Proteins from human HEK293T cell extract captured by non-hydrolyzable phospho-S65 ubiquitin versus unmodified ubiquitin

Ubiquitin is phosphorylated at serine 65 by the kinase PINK1 when mitochondria are damaged, and phospho-ubiquitin activates the ubiquitin ligase Parkin. Here recombinant Strep-tagged ubiquitin carrying a phosphatase-resistant phosphonate mimic of phosphoserine 65 was made in bacteria by genetic code expansion, immobilized on beads and incubated with whole-cell extract. The proteins it retained were compared by label-free mass spectrometry with those retained by unmodified ubiquitin.

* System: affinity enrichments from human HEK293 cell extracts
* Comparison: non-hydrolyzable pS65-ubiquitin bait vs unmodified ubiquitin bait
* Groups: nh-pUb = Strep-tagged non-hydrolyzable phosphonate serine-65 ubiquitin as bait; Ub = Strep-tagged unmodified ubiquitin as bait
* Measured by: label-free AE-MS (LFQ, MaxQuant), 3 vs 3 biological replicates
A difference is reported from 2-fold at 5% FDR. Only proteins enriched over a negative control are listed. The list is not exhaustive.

Of 411 proteins compared, none was higher and 33 lower in “nh-pUb” than in “Ub”.

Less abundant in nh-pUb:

| Gene | Protein name | Fold | Consistent replicates |
| --- | --- | --- | --- |
| USP9X | Ubiquitin carboxyl-terminal hydrolase 9X | 32x | 3/3 |
| USP15 | Ubiquitin carboxyl-terminal hydrolase 15 | 20x | 3/3 |
| PSMD10 | 26S proteasome non-ATPase regulatory subunit 10 | 4.9x | 3/3 |
| PSMD12 | 26S proteasome non-ATPase regulatory subunit 12 | 3.8x | 3/3 |
| PSMC2 | 26S proteasome regulatory subunit 7 | 3.4x | 3/3 |
| USP24 | Ubiquitin carboxyl-terminal hydrolase 24 | 3.2x | 3/3 |
| UCHL5 | Ubiquitin carboxyl-terminal hydrolase isozyme L5 | 3.1x | 3/3 |
| PSMD1 | 26S proteasome non-ATPase regulatory subunit 1 | 3x | 3/3 |
| PSMB7 | Proteasome subunit beta type-7 | 3x | 3/3 |
| PSMC6 | 26S proteasome regulatory subunit 10B | 3x | 3/3 |
| PSMC1 | 26S proteasome regulatory subunit 4 | 3x | 3/3 |
| ELOB | Elongin-B | 3x | 3/3 |
| PSMB5 | Proteasome subunit beta type-5 | 2.9x | 3/3 |
| PSMD3 | 26S proteasome non-ATPase regulatory subunit 3 | 2.9x | 3/3 |
| PSMD14 | 26S proteasome non-ATPase regulatory subunit 14 | 2.9x | 3/3 |
| PSMC5 | 26S proteasome regulatory subunit 8 | 2.9x | 3/3 |
| PSMD6 | 26S proteasome non-ATPase regulatory subunit 6 | 2.9x | 3/3 |
| PSMC4 | 26S proteasome regulatory subunit 6B | 2.8x | 3/3 |
| PSMA4 | Proteasome subunit alpha type-4 | 2.8x | 3/3 |
| PSMD13 | 26S proteasome non-ATPase regulatory subunit 13 | 2.7x | 3/3 |
| PSMD4 | 26S proteasome non-ATPase regulatory subunit 4 | 2.7x | 3/3 |
| PSMC3 | 26S proteasome regulatory subunit 6A | 2.6x | 3/3 |
| PSMD11 | 26S proteasome non-ATPase regulatory subunit 11 | 2.6x | 3/3 |
| PSMD2 | 26S proteasome non-ATPase regulatory subunit 2 | 2.5x | 3/3 |
| HECTD1 | E3 ubiquitin-protein ligase HECTD1 | 2.5x | 3/3 |
| KLHDC3 | Kelch domain-containing protein 3 | 2.5x | 3/3 |
| OTUD5 | OTU domain-containing protein 5 | 2.5x | 3/3 |
| TIMM13 | Mitochondrial import inner membrane translocase subunit Tim13 | 2.4x | 3/3 |
| PSMA2 | Proteasome subunit alpha type-2 | 2.3x | 3/3 |
| PSMA1 | Proteasome subunit alpha type-1 | 2.3x | 3/3 |
| RAD23B | UV excision repair protein RAD23 homolog B | 2.3x | 3/3 |
| PSMA7 | Proteasome subunit alpha type-7 | 2.1x | 3/3 |
| RAD18 | E3 ubiquitin-protein ligase RAD18 | 2x | 3/3 |

The proteins retained less by the phosphomimetic bait are mostly 26S proteasome subunits from both the regulatory particle (PSMC and PSMD) and the core (PSMA, PSMB), along with deubiquitinases such as USP9X, USP15, USP24 and UCHL5. This fits a model in which S65 modification weakens ubiquitin's recognition by the proteasome and several deubiquitinases. The bait is a stable chemical mimic rather than natural phosphoserine.